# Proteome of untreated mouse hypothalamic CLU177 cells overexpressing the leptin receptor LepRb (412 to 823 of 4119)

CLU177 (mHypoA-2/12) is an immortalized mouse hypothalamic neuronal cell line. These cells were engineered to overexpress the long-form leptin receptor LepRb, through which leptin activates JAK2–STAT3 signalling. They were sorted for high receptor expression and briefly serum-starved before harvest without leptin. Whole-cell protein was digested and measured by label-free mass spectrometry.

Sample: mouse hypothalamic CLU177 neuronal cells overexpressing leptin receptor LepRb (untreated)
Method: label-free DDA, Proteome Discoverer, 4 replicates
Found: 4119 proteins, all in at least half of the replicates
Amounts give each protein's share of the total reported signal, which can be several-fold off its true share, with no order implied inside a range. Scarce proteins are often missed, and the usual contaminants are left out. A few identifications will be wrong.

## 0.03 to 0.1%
Abce1; Abcf1; Acot7; Acot9; Acta2; Actr2; Adk; Aimp2; Ak2; Akr1b8; Aldh18a1; Aldh2; Alyref; Anln; Anp32a; Anp32b; Anxa4; Aprt; Arpc1b; Arpc2; Arpc4; Atp5f1c; Atp5po; Bop1; Bzw1; Capza2; Cd63; Cdc37; Chd4.
Clic4; Col12a1; Copa; Copb1; Coro1c; Cox4i1; Csde1; Csnk2a1; Csrp1; Ctnnb1; Cycs; Dap3; Dbn1; Dnaja1; Dnm1l; Dpp3; Ehd2; Eif3d; Eif3f; Eif3g; Eif3h; Eif3i; Eif3j2; Eif4a3; Eif4e; Eif4h; Eif5; Eif5b; Esd.
Ezr; Fbl; Fdps; Fkbp10; G3bp2; G6pdx; Gclm; Glud1; Gpd2; Gsto1; H1-0; H1-1; H2ac21; Hadha; Hars1; Hdgf; Hmgcs1; Hnrnpa0; Hnrnpd; Hnrnph1; Hp1bp3; Hprt1; Hsd17b12; Ilf3; Ipo7; Lamp1; Lgals1; Lonp1; Lpp.
Mapk1; Marcks; Mdh1; Me1; Metap2; Mtap; Mtco2; Mthfd1l; Myl6; Nolc1; Nop58; Npepps; Nsun2; Nup35; Nup93; Oat; Ola1; Oxct1; P4ha1; Pak2; Pdlim1; Pgrmc1; Pla2g4a; Por; Ppm1g; Prkcsh; Prmt1; Prpf19; Psip1.
Psma3; Psma4; Psma6; Psmb1; Psmc4; Psmc5; Psmd1; Psmd3; Psmd6; Psmd7; Puf60; Rab2a; Rac1; Raly; Rassf1; Rbbp7; Rbm3; Rcc2; Rdx; Rnh1; Rpl37a; Rpl38; Rpn2; Rps24; Rps27a; Rrm1; Rsl1d1; RTRAF; Ruvbl2.
S100a10; Sae1; Samhd1; Sars1; Sdha; Sec31a; Septin9; Sf3a1; Sf3b3; Sh3gl1; Skic8; Slc3a2; Smarca5; Smc2; Smc3; Smc4; Smchd1; Snrpd2; Sqstm1; Srm; Srrt; Srsf7; Strap; Taldo1; Tcof1; Thbs1; Top1; Top2a; Tp53.
Tpm2; Tpm3; Trap1; Ttll12; Tuba4a; Txnrd1; U2af2; Ube2i; Ube2l3; Ubr4; Ubxn1; Uhrf1; Usp5; Vapa; Vat1; Vps35; Vwa5a; Xpo1; Ybx3.

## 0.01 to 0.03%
Aacs; Acaca; Acat1; Acat2; Acin1; Adsl; Adss2; Aifm1; Aimp1; Akr1a1; Anxa7; Ap1b1; Ap2b1; Ap2m1; Apex1; Api5; Arcn1; Arf4; Arhgap1; Atp5pb; Atp6v1a; Atp6v1b2; Atxn10; Bag6; Basp1; Baz1b.
Bcap31; Bcat1; Bpnt1; Btf3l4; Bub3; Cars1; Cast; Cbx3; Cdh2; Champ1; Colgalt1; Copb2; Cops2; Cops4; Cryab; Csnk2b; Cttn; Cyb5a; Cyb5b; Cyfip1; D8Ertd738e; Dctn2; Ddost; Ddx18; Ddx39a; Ddx39b.
Ddx46; Dek; Dlat; Dld; Dnajb11; Dnajc10; Dync1li1; Efemp1; Ehd4; Eif2a; Eif3m; Eif4g2; Emd; Epha2; Erp29; Esyt1; Etfa; Ewsr1; Exosc4; Farsa; Farsb; Fh; Fhl1; Fkbp3; Fkbp9; Flii.
Ftl1; Fubp1; Fxr1; Gfus; Glg1; Glo1; Glrx3; Gls; Got1; Hadhb; Hmga1; Hnrnpll; Hnrnpul2; Hspa4l; Hspg2; Huwe1; Ide; Idh2; Igfbp7; Ilf2; Ilk; Itgav; Lamb1; Lamp2; Larp4; Lepr.
Lgals3; Lima1; Lrrfip1; Macroh2a1; Maoa; Mat2a; Mrc2; Mrpl46; Mrto4; Mta2; Mtdh; Mthfd2; Myef2; Naa15; Nampt; Napa; Nat10; Ncam1; Ncapd2; Ndufs1; Nln; Nmt1; Nop2; Nsfl1c; Nup37; Otub1.
Pacsin2; Pafah1b1; Palld; Pdap1; Pdcd11; Pdha1; Pdhb; Pdxdc1; Pes1; Pfas; Phldb1; Pitrm1; Plod3; Plxnb2; Pnp; Prdx3; Prdx4; Prdx5; Prrc2c; Psma2; Psma5; Psmb2; Psmb3; Psmb4; Psmb7; Psmd10.
Psmd12; Psmd5; Ptpn11; Ptpn23; Pus7; Qars1; Racgap1; Raver1; Rbm14; Rbm39; Rbm8a; Rfc4; Rpl29; Rpl35a; Rpl36a; Rps12; Rps27; Rsu1; Ruvbl1; S100a11; Samm50; Sarnp; Sh3pxd2a; Shmt1; Slc25a24; Smc1a.
Snrnp70; Snrpd1; Snrpd3; Snu13; Son; Spr; Sqle; Ssrp1; Supt16h; Tbcb; Tcea1; Tcerg1; Thop1; Thrap3; Thumpd3; Tmem43; Tmod3; Tmpo; Tnpo1; Tomm70; Tra2b; Tubb4b; Tufm; Twf1; U2af1; U2surp.
Uba2; Ubap2l; Ube2k; Ubtf; Uggt1; Uqcrc1; Uqcrc2; Uso1; Usp9x; Vdac3; Wdr12.